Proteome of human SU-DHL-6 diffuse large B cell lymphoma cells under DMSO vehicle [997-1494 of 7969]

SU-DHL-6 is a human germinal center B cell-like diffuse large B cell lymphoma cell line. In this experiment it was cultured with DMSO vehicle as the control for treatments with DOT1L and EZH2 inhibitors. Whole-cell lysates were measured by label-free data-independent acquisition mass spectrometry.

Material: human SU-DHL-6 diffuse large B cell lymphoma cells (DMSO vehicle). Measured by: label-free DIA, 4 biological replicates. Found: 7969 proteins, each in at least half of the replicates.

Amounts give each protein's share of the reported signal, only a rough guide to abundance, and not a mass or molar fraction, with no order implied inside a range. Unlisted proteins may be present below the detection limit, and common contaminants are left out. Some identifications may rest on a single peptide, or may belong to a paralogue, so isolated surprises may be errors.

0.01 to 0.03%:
- Alanine--tRNA ligase, mitochondrial (AARS2)
- Iron-sulfur clusters transporter ABCB7, mitochondrial (ABCB7)
- Acetyl-CoA carboxylase 1 (ACACA)
- Acetyl-CoA acetyltransferase, mitochondrial (ACAT1)
- Adrenocortical dysplasia protein homolog (ACD)
- Apoptotic chromatin condensation inducer in the nucleus (ACIN1)
- Aconitate hydratase, mitochondrial (ACO2)
- Actin, alpha skeletal muscle (ACTA1/ACTG2/ACTC1)
- Actin-like protein 6A (ACTL6A)
- Disintegrin and metalloproteinase domain-containing protein 10 (ADAM10)
- Adenosine kinase (ADK)
- Adenylosuccinate synthetase isozyme 2 (ADSS2)
- Aminoacyl tRNA synthase complex-interacting multifunctional protein 1 (AIMP1)
- Delta-1-pyrroline-5-carboxylate dehydrogenase, mitochondrial (ALDH4A1)
- AP-2 complex subunit mu (AP2M1)
- Amyloid beta A4 precursor protein-binding family B member 1-interacting protein (APBB1IP)
- Acylamino-acid-releasing enzyme (APEH)
- DNA dC->dU-editing enzyme APOBEC-3G (APOBEC3G)
- Apolipoprotein E (APOE)
- Amyloid-beta precursor protein (APP)
- Rho guanine nucleotide exchange factor 2 (ARHGEF2)
- ADP-ribosylation factor-like protein 6-interacting protein 1 (ARL6IP1)
- Actin-related protein 2/3 complex subunit 5-like protein (ARPC5L)
- Atlastin-3 (ATL3)
- Potassium-transporting ATPase alpha chain 1 (ATP4A)
- ATPase inhibitor, mitochondrial (ATP5IF1)
- ATP synthase F(0) complex subunit g, mitochondrial (ATP5MG)
- V-type proton ATPase catalytic subunit A (ATP6V1A)
- V-type proton ATPase subunit B, brain isoform (ATP6V1B2)
- V-type proton ATPase subunit G 1 (ATP6V1G1)
- Barrier-to-autointegration factor (BANF1)
- Biogenesis of lysosome-related organelles complex 1 subunit 4 (BLOC1S4)
- Biogenesis of lysosome-related organelles complex 1 subunit 5 (BLOC1S5)
- Ribosome biogenesis protein BRX1 homolog (BRIX1)
- Tyrosine-protein kinase BTK (BTK)
- Bystin (BYSL)
- Complement component 1 Q subcomponent-binding protein, mitochondrial (C1QBP)
- Calpain small subunit 1 (CAPNS1/CAPNS2)
- F-actin-capping protein subunit alpha-2 (CAPZA2)
- Coiled-coil domain-containing protein 124 (CCDC124)
- G1/S-specific cyclin-D3 (CCND3)
- Leukocyte surface antigen CD47 (CD47)
- Leukocyte surface antigen CD53 (CD53)
- B-cell differentiation antigen CD72 (CD72)
- Pre-mRNA-processing factor 17 (CDC40)
- Protein CDV3 homolog (CDV3)
- Centrosomal protein 43 (CEP43)
- Chromosome alignment-maintaining phosphoprotein 1 (CHAMP1)
- Charged multivesicular body protein 4b (CHMP4B)
- Cytoskeleton-associated protein 5 (CKAP5)
- Clathrin interactor 1 (CLINT1)
- Calponin-2 (CNN2)
- Protein canopy homolog 2 (CNPY2)
- COP9 signalosome complex subunit 2 (COPS2)
- Coronin-1B (CORO1B)
- Cytochrome c oxidase subunit 5A, mitochondrial (COX5A)
- Cleavage and polyadenylation specificity factor subunit 7 (CPSF7)
- Tyrosine-protein kinase CSK (CSK)
- Casein kinase II subunit alpha' (CSNK2A2)
- Cystatin-B (CSTB)
- C-terminal-binding protein 1 (CTBP1)
- NADH-cytochrome b5 reductase 3 (CYB5R3)
- Dynactin subunit 1 (DCTN1)
- L-xylulose reductase (DCXR)
- ATP-dependent RNA helicase DDX1 (DDX1)
- ATP-dependent RNA helicase DDX19A (DDX19A/DDX19B)
- Probable ATP-dependent RNA helicase DDX23 (DDX23)
- Probable ATP-dependent RNA helicase DDX27 (DDX27)
- Probable ATP-dependent RNA helicase DDX28 (DDX28)
- Spliceosome RNA helicase DDX39B (DDX39B)
- ATP-dependent RNA helicase DDX42 (DDX42)
- 2,4-dienoyl-CoA reductase [(3E)-enoyl-CoA-producing], mitochondrial (DECR1)
- Density-regulated protein (DENR)
- 7-dehydrocholesterol reductase (DHCR7)
- Diablo IAP-binding mitochondrial protein (DIABLO)
- Protein diaphanous homolog 1 (DIAPH1)
- Dimethyladenosine transferase (DIMT1)
- H/ACA ribonucleoprotein complex subunit DKC1 (DKC1)
- Disks large homolog 1 (DLG1)
- DnaJ homolog subfamily A member 2 (DNAJA2)
- DnaJ homolog subfamily C member 9 (DNAJC9)
- Dynamin-2 (DNM2)
- Aspartyl aminopeptidase (DNPEP)
- DNA nucleotidylexotransferase (DNTT)
- Protein Dr1 (DR1)
- Thymidylate kinase (DTYMK)
- Cytoplasmic dynein 1 intermediate chain 2 (DYNC1I2)
- Cytoplasmic dynein 1 light intermediate chain 1 (DYNC1LI1)
- Dynein light chain 1, cytoplasmic (DYNLL1/DYNLL2)
- Endothelin-converting enzyme 1 (ECE1)
- Enhancer of mRNA-decapping protein 4 (EDC4)
- EF-hand domain-containing protein D2 (EFHD2)
- Translation initiation factor eIF2B subunit alpha (EIF2B1)
- Translation initiation factor eIF2B subunit beta (EIF2B2)
- Eukaryotic translation initiation factor 4 gamma 2 (EIF4G2)
- Eukaryotic translation initiation factor 5 (EIF5)
- Endoplasmic reticulum resident protein 44 (ERP44)
- Extended synaptotagmin-1 (ESYT1)
- Eukaryotic peptide chain release factor subunit 1 (ETF1)
- Protein FAM50A (FAM50A)
- Peptidyl-prolyl cis-trans isomerase FKBP5 (FKBP5)
- Gamma-aminobutyric acid receptor-associated protein (GABARAP)
- Glutamate--cysteine ligase catalytic subunit (GCLC)
- Glycine cleavage system H protein, mitochondrial (GCSH)
- Elongation factor G, mitochondrial (GFM1)
- DNA replication complex GINS protein PSF1 (GINS1)
- Golgi apparatus protein 1 (GLG1)
- Glyoxalase domain-containing protein 4 (GLOD4)
- Guanine nucleotide-binding protein subunit beta-4 (GNB4)
- Golgi phosphoprotein 3 (GOLPH3)
- Golgi reassembly-stacking protein 2 (GORASP2)
- COP9 signalosome complex subunit 1 (GPS1)
- GrpE protein homolog 1, mitochondrial (GRPEL1)
- General transcription factor IIF subunit 2 (GTF2F2)
- General transcription factor IIH subunit 2 (GTF2H2/GTF2H2C)
- GTP-binding protein 4 (GTPBP4)
- Histone H1.4 (H1-4)
- Histidine--tRNA ligase, mitochondrial (HARS2/HARS1)
- HAUS augmin-like complex subunit 7 (HAUS7)
- Vigilin (HDLBP)
- Lymphoid-specific helicase (HELLS)
- Hexokinase-2 (HK2)
- Hydroxymethylglutaryl-CoA synthase, cytoplasmic (HMGCS1)
- High mobility group nucleosome-binding domain-containing protein 5 (HMGN5)
- Heterochromatin protein 1-binding protein 3 (HP1BP3)
- Hydroxysteroid dehydrogenase-like protein 2 (HSDL2)
- Putative heat shock protein HSP 90-beta 2 (HSP90AB2P)
- Heat shock 70 kDa protein 1A (HSPA1A/HSPA1B)
- Intercellular adhesion molecule 2 (ICAM2)
- Isocitrate dehydrogenase [NAD] subunit alpha, mitochondrial (IDH3A)
- Isocitrate dehydrogenase [NAD] subunit beta, mitochondrial (IDH3B)
- Gamma-interferon-inducible protein 16 (IFI16/PYHIN1)
- Insulin-like growth factor 2 mRNA-binding protein 3 (IGF2BP3)
- DNA-binding protein Ikaros (IKZF1)
- Integrin-linked kinase-associated serine/threonine phosphatase 2C (ILKAP)
- Inosine-5'-monophosphate dehydrogenase 1 (IMPDH1)
- Importin-9 (IPO9)
- Integral membrane protein 2C (ITM2C)
- Uncharacterized protein KIAA2013 (KIAA2013)
- Kinesin-like protein KIF11 (KIF11)
- Kinesin-1 heavy chain (KIF5B)
- DNA/RNA-binding protein KIN17 (KIN)
- Kinectin (KTN1)
- Lysosomal-associated transmembrane protein 5 (LAPTM5)
- Lon protease homolog, mitochondrial (LONP1)
- Lipopolysaccharide-responsive and beige-like anchor protein (LRBA)
- Leucine-rich repeat flightless-interacting protein 1 (LRRFIP1)
- U6 snRNA-associated Sm-like protein LSm4 (LSM4)
- U6 snRNA-associated Sm-like protein LSm6 (LSM6)
- U6 snRNA-associated Sm-like protein LSm8 (LSM8)
- Acyl-protein thioesterase 1 (LYPLA1)
- Cation-dependent mannose-6-phosphate receptor (M6PR)
- Mitotic spindle assembly checkpoint protein MAD1 (MAD1L1)
- Dual specificity mitogen-activated protein kinase kinase 3 (MAP2K3/MAP2K6)
- Microtubule-associated protein 4 (MAP4)
- Methionine adenosyltransferase 2 subunit beta (MAT2B)
- Protein max (MAX)
- Methionine aminopeptidase 1 (METAP1)
- Large ribosomal subunit protein bL28m (MRPL28)
- Serine/threonine-protein kinase mTOR (MTOR)
- Myeloid-associated differentiation marker (MYADM)
- Myb-binding protein 1A (MYBBP1A)
- Unconventional myosin-XVIIIa (MYO18A)
- N-alpha-acetyltransferase 10 (NAA10/NAA11)
- Nck-associated protein 1-like (NCKAP1L)
- NADH dehydrogenase [ubiquinone] 1 alpha subcomplex subunit 10, mitochondrial (NDUFA10)
- NADH dehydrogenase [ubiquinone] iron-sulfur protein 7, mitochondrial (NDUFS7)
- Ubiquitin-like protein NEDD8 (NEDD8)
- Negative elongation factor A (NELFA)
- Glycylpeptide N-tetradecanoyltransferase 1 (NMT1)
- Nucleolar protein 11 (NOL11)
- RNA cytosine C(5)-methyltransferase NSUN2 (NSUN2)
- Nucleobindin-2 (NUCB2)
- Nuclear ubiquitous casein and cyclin-dependent kinase substrate 1 (NUCKS1)
- Oxidized purine nucleoside triphosphate hydrolase (NUDT1)
- Kinetochore protein Nuf2 (NUF2)
- Nuclear pore complex protein Nup50 (NUP50)
- Nucleoporin p54 (NUP54)
- Nuclear pore glycoprotein p62 (NUP62)
- Osteoclast-stimulating factor 1 (OSTF1)
- Platelet-activating factor acetylhydrolase IB subunit alpha1 (PAFAH1B3)
- Polyadenylate-binding protein-interacting protein 2 (PAIP2)
- Programmed cell death protein 5 (PDCD5)
- Pyruvate dehydrogenase E1 component subunit beta, mitochondrial (PDHB)
- Pyridoxal kinase (PDXK)
- ATP-dependent 6-phosphofructokinase, muscle type (PFKM)
- Phosphoglucomutase-1 (PGM1)
- Peptidyl-prolyl cis-trans isomerase NIMA-interacting 1 (PIN1)
- Phosphatidylinositol transfer protein alpha isoform (PITPNA)
- Phosphatidylinositol transfer protein beta isoform (PITPNB)
- RNA-binding protein PNO1 (PNO1)
- Polyribonucleotide nucleotidyltransferase 1, mitochondrial (PNPT1)
- DNA polymerase epsilon subunit 3 (POLE3)
- Peptidyl-prolyl cis-trans isomerase A-like 4A (PPIAL4A/PPIA)
- Peptidyl-prolyl cis-trans isomerase-like 1 (PPIL1)
- Peptidyl-prolyl cis-trans isomerase-like 3 (PPIL3)
- Serine/threonine-protein phosphatase PP1-gamma catalytic subunit (PPP1CC)
- Polyglutamine-binding protein 1 (PQBP1)
- cAMP-dependent protein kinase catalytic subunit alpha (PRKACA/PRKACB/PRKACG)
- cAMP-dependent protein kinase type I-alpha regulatory subunit (PRKAR1A)
- U4/U6 small nuclear ribonucleoprotein Prp31 (PRPF31)
- U4/U6 small nuclear ribonucleoprotein Prp4 (PRPF4)
- Pre-mRNA-processing factor 6 (PRPF6)
- Protein PRRC2A (PRRC2A)
- PC4 and SFRS1-interacting protein (PSIP1)
- 26S proteasome non-ATPase regulatory subunit 12 (PSMD12)
- 26S proteasome non-ATPase regulatory subunit 14 (PSMD14)
- 26S proteasome non-ATPase regulatory subunit 8 (PSMD8)
- Proteasome assembly chaperone 1 (PSMG1)
- Paraspeckle component 1 (PSPC1)
- Serine/threonine-protein phosphatase 2A activator (PTPA)
- Poly(U)-binding-splicing factor PUF60 (PUF60)
- Partner of Y14 and mago (PYM1)
- Ras-related protein Rab-21 (RAB21)
- Ras-related protein Rab-35 (RAB35)
- Ras-related protein Rab-6A (RAB6A)
- Ras-related protein Ral-A (RALA/RALB)
- E3 SUMO-protein ligase RanBP2 (RANBP2)
- Ras-related protein Rap-1b (RAP1B)
- Retinoblastoma-associated protein (RB1)
- Splicing factor 45 (RBM17)
- RNA-binding protein 25 (RBM25)
- Receptor expression-enhancing protein 5 (REEP5)
- Replication factor C subunit 4 (RFC4)
- Chaperone Ric-8A (RIC8A)
- Ribonuclease H2 subunit B (RNASEH2B)
- 2-5A-dependent ribonuclease (RNASEL)
- Ribonuclease inhibitor (RNH1)
- Replication protein A 14 kDa subunit (RPA3)
- Ribosome production factor 2 homolog (RPF2)
- Ribosomal protein eL42-like (RPL36AL)
- RRP12-like protein (RRP12)
- Ras suppressor protein 1 (RSU1)
- Spliceosome associated factor 3, U4/U6 recycling protein (SART3)
- SAM and SH3 domain-containing protein 3 (SASH3)
- Ribosome maturation protein SBDS (SBDS)
- SR-related and CTD-associated factor 4 (SCAF4)
- Protein SCO2 homolog, mitochondrial (SCO2)
- Protein SEC13 homolog (SEC13)
- Septin-6 (SEPTIN6)
- Small EDRK-rich factor 2 (SERF2)
- Serpin H1 (SERPINH1)
- Sideroflexin-1 (SFXN1)
- Small glutamine-rich tetratricopeptide repeat-containing protein alpha (SGTA)
- Adapter SH3BGRL (SH3BGRL)
- Neutral amino acid transporter B(0) (SLC1A5)
- SWI/SNF-related matrix-associated actin-dependent regulator of chromatin subfamily A member 4 (SMARCA4/SMARCA2)
- SWI/SNF-related matrix-associated actin-dependent regulator of chromatin subfamily E member 1 (SMARCE1)
- Structural maintenance of chromosomes protein 1A (SMC1A)
- Spermine synthase (SMS)
- Synaptosomal-associated protein 23 (SNAP23)
- Sorting nexin-1 (SNX1/SNX2)
- Sorting nexin-2 (SNX2)
- Protein SON (SON)
- Sequestosome-1 (SQSTM1)
- Signal recognition particle subunit SRP54 (SRP54)
- Signal recognition particle subunit SRP68 (SRP68)
- Signal recognition particle receptor subunit alpha (SRPRA)
- Serine/arginine-rich splicing factor 9 (SRSF9)
- Translocon-associated protein subunit alpha (SSR1)
- Serine/threonine-protein kinase 24 (STK24/STK26/STK25)
- Serine/threonine-protein kinase 4 (STK4/STK3)
- Stomatin-like protein 2, mitochondrial (STOML2)
- Spermatid perinuclear RNA-binding protein (STRBP)
- Dolichyl-diphosphooligosaccharide--protein glycosyltransferase subunit STT3A (STT3A)
- E3 ubiquitin-protein ligase CHIP (STUB1)
- Syntaxin-12 (STX12)
- Succinate--CoA ligase [ADP/GDP-forming] subunit alpha, mitochondrial (SUCLG1)
- Inactive C-alpha-formylglycine-generating enzyme 2 (SUMF2)
- Small ubiquitin-related modifier 1 (SUMO1)
- Tapasin (TAPBP)
- TBC1 domain family member 9B (TBC1D9B)
- Tubulin-folding cofactor B (TBCB)
- Very-long-chain enoyl-CoA reductase (TECR)
- Protein TFG (TFG)
- TIP41-like protein (TIPRL)
- Thymidine kinase, cytosolic (TK1)
- Transmembrane emp24 domain-containing protein 9 (TMED9)
- Voltage-gated monoatomic cation channel TMEM109 (TMEM109)
- Cell cycle control protein 50A (TMEM30A)
- Transportin-1 (TNPO1)
- Mitochondrial import receptor subunit TOM70 (TOMM70)
- Thiopurine S-methyltransferase (TPMT)
- Tubulin gamma-1 chain (TUBG1/TUBG2)
- Thioredoxin domain-containing protein 5 (TXNDC5)
- Thioredoxin reductase 1, cytoplasmic (TXNRD1)
- U2 snRNP-associated SURP motif-containing protein (U2SURP)
- SUMO-activating enzyme subunit 2 (UBA2)
- Ubiquitin-conjugating enzyme E2 S (UBE2S)
- Ubiquitin-conjugating enzyme E2 variant 1 (UBE2V1)
- Ubiquitin-like protein 5 (UBL5)
- Ubiquilin-1 (UBQLN1)
- Nucleolar transcription factor 1 (UBTF)
- UBX domain-containing protein 1 (UBXN1)
- Ubiquitin-fold modifier-conjugating enzyme 1 (UFC1)
- Protein unc-45 homolog A (UNC45A)
- Regulator of nonsense transcripts 1 (UPF1)
- Ubiquitin carboxyl-terminal hydrolase 5 (USP5)
- U3 small nucleolar RNA-associated protein 18 homolog (UTP18)
- Vesicle-associated membrane protein-associated protein B/C (VAPB)
- Pre-B lymphocyte protein 3 (VPREB3)
- Vacuolar protein sorting-associated protein 4B (VPS4B)
- Vacuolar protein sorting-associated protein VTA1 homolog (VTA1)
- WAS/WASL-interacting protein family member 1 (WIPF1)
- Xaa-Pro aminopeptidase 1 (XPNPEP1)
- Exportin-5 (XPO5)
- YTH domain-containing protein 1 (YTHDC1)
- YTH domain-containing family protein 2 (YTHDF2)
- DBIRD complex subunit ZNF326 (ZNF326)

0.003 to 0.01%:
- ATP-binding cassette sub-family F member 2 (ABCF2)
- Palmitoyl-protein thioesterase ABHD10, mitochondrial (ABHD10)
- Very long-chain specific acyl-CoA dehydrogenase, mitochondrial (ACADVL)
- Acylphosphatase-1 (ACYP1)
- Adenosine deaminase (ADA)
- Proteasomal ubiquitin receptor ADRM1 (ADRM1)
- Adenylosuccinate lyase (ADSL)
- AH receptor-interacting protein (AIP)
- Ankyrin repeat and KH domain-containing protein 1 (ANKHD1/ANKRD17)
- Annexin A4 (ANXA4)
- AP-2 complex subunit sigma (AP2S1)
- Asparagine synthetase [glutamine-hydrolyzing] (ASNS)
- Cyclic AMP-dependent transcription factor ATF-1 (ATF1/CREB1)
- Sarcoplasmic/endoplasmic reticulum calcium ATPase 3 (ATP2A3)
- BAG family molecular chaperone regulator 5 (BAG5)
- Branched-chain-amino-acid aminotransferase, cytosolic (BCAT1)
- D-beta-hydroxybutyrate dehydrogenase, mitochondrial (BDH1)
- Bridge-like lipid transfer protein family member 2 (BLTP2)
- BRI3-binding protein (BRI3BP)
- Nuclear nucleic acid-binding protein C1D (C1D)
- Calcium-binding and coiled-coil domain-containing protein 2 (CALCOCO2)
- Caspase-2 (CASP2)
- Caspase-7 (CASP7)
- B-cell antigen receptor complex-associated protein beta chain (CD79B)
- CD81 antigen (CD81)
- Cyclin-dependent kinase 11B (CDK11B/CDK11A)
- CUGBP Elav-like family member 2 (CELF2/CELF1)
- Charged multivesicular body protein 1a (CHMP1A)
- Charged multivesicular body protein 5 (CHMP5)
- Chloride intracellular channel protein 4 (CLIC4)
- Clustered mitochondria protein homolog (CLUH)
- CCR4-NOT transcription complex subunit 1 (CNOT1)
- 2',3'-cyclic-nucleotide 3'-phosphodiesterase (CNP)
- Coatomer subunit gamma-2 (COPG2)
- COP9 signalosome complex subunit 3 (COPS3)
- COP9 signalosome complex subunit 4 (COPS4)
- COP9 signalosome complex subunit 7b (COPS7B)
- Oxygen-dependent coproporphyrinogen-III oxidase, mitochondrial (CPOX)
- Crk-like protein (CRKL)
- Cleavage stimulation factor subunit 1 (CSTF1)
- Transcriptional repressor CTCF (CTCF/CTCFL)
- Beta-catenin-like protein 1 (CTNNBL1)
- Cullin-1 (CUL1)
- Cytochrome b5 (CYB5A)
- Cytochrome b5 type B (CYB5B)
- Cytochrome c1, heme protein, mitochondrial (CYC1)
- Deoxycytidine kinase (DCK)
- Dynactin subunit 2 (DCTN2)
- ATP-dependent RNA helicase DDX18 (DDX18)
- DnaJ homolog subfamily B member 11 (DNAJB11)
- Mitochondrial import inner membrane translocase subunit TIM14 (DNAJC19)
- Eukaryotic translation initiation factor 2A (EIF2A)
- Emerin (EMD)
- FAS-associated factor 2 (FAF2)
- Protein FAM162A (FAM162A)
- Flotillin-2 (FLOT2)
- Formin-binding protein 1 (FNBP1)
- Polypeptide N-acetylgalactosaminyltransferase 2 (GALNT2)
- Transcriptional repressor p66-alpha (GATAD2A/GATAD2B)
- ARF GTPase-activating protein GIT2 (GIT2)
- Guanine nucleotide-binding protein subunit alpha-13 (GNA13)
- Glyoxylate reductase/hydroxypyruvate reductase (GRHPR)
- Glutathione S-transferase Mu 1 (GSTM1/GSTM4/GSTM5)
- HIRA-interacting protein 3 (HIRIP3)
- High mobility group nucleosome-binding domain-containing protein 4 (HMGN4)
- Heterogeneous nuclear ribonucleoprotein C-like 3 (HNRNPCL3/HNRNPCL1/HNRNPCL4)
- Insulin-degrading enzyme (IDE)
- Immunoglobulin lambda-like polypeptide 1 (IGLL1)
- Importin-8 (IPO8)
- IST1 homolog (IST1)
- Vesicular integral-membrane protein VIP36 (LMAN2)
- Leucine-rich repeat-containing protein 47 (LRRC47)
- Complex III assembly factor LYRM7 (LYRM7)
- Microtubule-associated protein 2 (MAP2)
- Dual specificity mitogen-activated protein kinase kinase 2 (MAP2K2/MAP2K1)
- Microtubule-associated protein RP/EB family member 2 (MAPRE2)
- Methylcrotonoyl-CoA carboxylase subunit alpha, mitochondrial (MCCC1)
- Myocyte-specific enhancer factor 2D (MEF2D/MEF2C/MEF2A)
- Protein MEMO1 (MEMO1)
- LRP chaperone MESD (MESD)
- Small ribosomal subunit protein mS26 (MRPS26)
- mRNA turnover protein 4 homolog (MRTO4)
- Exosome RNA helicase MTR4 (MTREX)
- NEDD8-activating enzyme E1 regulatory subunit (NAE1)
- Condensin complex subunit 1 (NCAPD2)
- Condensin complex subunit 3 (NCAPG)
- Condensin complex subunit 2 (NCAPH)
- Nuclear cap-binding protein subunit 3 (NCBP3)
- NADH dehydrogenase [ubiquinone] iron-sulfur protein 2, mitochondrial (NDUFS2)
- H/ACA ribonucleoprotein complex subunit 2 (NHP2)
- 60S ribosome subunit biogenesis protein NIP7 homolog (NIP7)
- RNA-binding protein NOB1 (NOB1)
- Nitric oxide synthase-interacting protein (NOSIP)
- Nucleoplasmin-3 (NPM3)
- Ribosome biogenesis protein NSA2 homolog (NSA2)
- Histone-lysine N-methyltransferase NSD2 (NSD2)
- NudC domain-containing protein 2 (NUDCD2)
- Nuclear pore complex protein Nup107 (NUP107)
- Nuclear RNA export factor 1 (NXF1)
- OCIA domain-containing protein 1 (OCIAD1)
- Polyadenylate-binding protein 2 (PABPN1)
- Phosphofurin acidic cluster sorting protein 1 (PACS1)
- Protein kinase C and casein kinase substrate in neurons protein 2 (PACSIN2)
- Platelet-activating factor acetylhydrolase IB subunit alpha2 (PAFAH1B2)
- Peptide deformylase, mitochondrial (PDF)
- Xaa-Pro dipeptidase (PEPD)
- Peroxisomal membrane protein 11B (PEX11B)
- Serine/threonine-protein phosphatase PGAM5, mitochondrial (PGAM5)
- PH-interacting protein (PHIP)
- Presequence protease, mitochondrial (PITRM1)
- Pyridoxal phosphate homeostasis protein (PLPBP)
- Pleiotropic regulator 1 (PLRG1)
- Protein PML (PML)
- Polymerase delta-interacting protein 3 (POLDIP3)
- DNA-directed RNA polymerases I, II, and III subunit RPABC3 (POLR2H)
- Amidophosphoribosyltransferase (PPAT)
- Periphilin-1 (PPHLN1)
- Inositol hexakisphosphate and diphosphoinositol-pentakisphosphate kinase 2 (PPIP5K2/PPIP5K1)
- U4/U6 small nuclear ribonucleoprotein Prp3 (PRPF3)
- Pre-mRNA-processing factor 40 homolog A (PRPF40A)
- Phosphoribosyl pyrophosphate synthase-associated protein 2 (PRPSAP2/PRPSAP1)
- Proteasome assembly chaperone 2 (PSMG2)
- Phosphoserine phosphatase (PSPH)
- Peptidyl-tRNA hydrolase 2, mitochondrial (PTRH2)
- Ras-related protein Rab-18 (RAB18)
- Ras-related protein Rab-2A (RAB2A)
- Ras-related protein Rab-8B (RAB8B)
- Rap1 GTPase-GDP dissociation stimulator 1 (RAP1GDS1)
- RalBP1-associated Eps domain-containing protein 1 (REPS1)
- Replication factor C subunit 3 (RFC3)
- Ribonuclease H2 subunit C (RNASEH2C)
- Ribose-5-phosphate isomerase (RPIA)
- Regulation of nuclear pre-mRNA domain-containing protein 1B (RPRD1B)
- Ribosomal protein eS27-like (RPS27L)
- Ribosomal RNA processing protein 1 homolog B (RRP1B)
- Ribosome biogenesis regulatory protein homolog (RRS1)
- RNA transcription, translation and transport factor protein (RTRAF)
- RUN and FYVE domain-containing protein 1 (RUFY1)
- Phosphatidylinositol-3-phosphatase SAC1 (SACM1L)
- Sorting and assembly machinery component 50 homolog (SAMM50)
- Sterol carrier protein 2 (SCP2)
- Serine incorporator 1 (SERINC1)
- Vesicle transport protein SFT2B (SFT2D2)
- Superkiller complex protein 8 (SKIC8)
- SLAIN motif-containing protein 1 (SLAIN1)
- ADP/ATP translocase 3 (SLC25A6)
- Equilibrative nucleobase transporter 1 (SLC43A3)
- Pre-mRNA-splicing factor SLU7 (SLU7)
- Stromal membrane-associated protein 1 (SMAP1)
- Structural maintenance of chromosomes protein 3 (SMC3)
- SNW domain-containing protein 1 (SNW1)
- Sorting nexin-5 (SNX5)
- Sorting nexin-6 (SNX6)
- C-Jun-amino-terminal kinase-interacting protein 4 (SPAG9)
- Signal peptidase complex subunit 3 (SPCS3)
- Spermidine synthase (SRM)
- Translocon-associated protein subunit delta (SSR4)
- Signal transducer and activator of transcription 1-alpha/beta (STAT1)
- Double-stranded RNA-binding protein Staufen homolog 1 (STAU1/STAU2)
- Succinate--CoA ligase [ADP-forming] subunit beta, mitochondrial (SUCLA2)
- Synaptojanin-2-binding protein (SYNJ2BP)
- FAST kinase domain-containing protein 4 (TBRG4)
- Testis-expressed protein 10 (TEX10)
- THO complex subunit 3 (THOC3)
- Transmembrane emp24 domain-containing protein 7 (TMED7)
- Porimin (TMEM123)
- Transmembrane protein 205 (TMEM205)
- Transmembrane protein 59 (TMEM59)
- Transmembrane protein 70, mitochondrial (TMEM70)
- Tropomodulin-3 (TMOD3)
- Toll-interacting protein (TOLLIP)
- Mitochondrial import receptor subunit TOM34 (TOMM34)
- Multifunctional methyltransferase subunit TRM112-like protein (TRMT112)
- Pre-rRNA-processing protein TSR1 homolog (TSR1)
- Tubulin alpha-8 chain (TUBA8/TUBA1C/TUBA1A/…)
- Ubiquitin-like modifier-activating enzyme 6 (UBA6)
- Ubiquitin-conjugating enzyme E2 K (UBE2K)
- Ubiquitin/ISG15-conjugating enzyme E2 L6 (UBE2L6)
- E3 ubiquitin-protein ligase UBR4 (UBR4)
- E3 ubiquitin-protein ligase UBR5 (UBR5)
- Ubiquitin carboxyl-terminal hydrolase isozyme L5 (UCHL5)
- Ubiquitin carboxyl-terminal hydrolase 11 (USP11)
- Very low-density lipoprotein receptor (VLDLR)
- Actin nucleation-promoting factor WAS (WAS)
- Actin-binding protein WASF2 (WASF2)
- Ribosome biogenesis protein WDR12 (WDR12)
- WD repeat-containing protein 18 (WDR18)
- WD repeat-containing protein 82 (WDR82)
- Synaptobrevin homolog YKT6 (YKT6)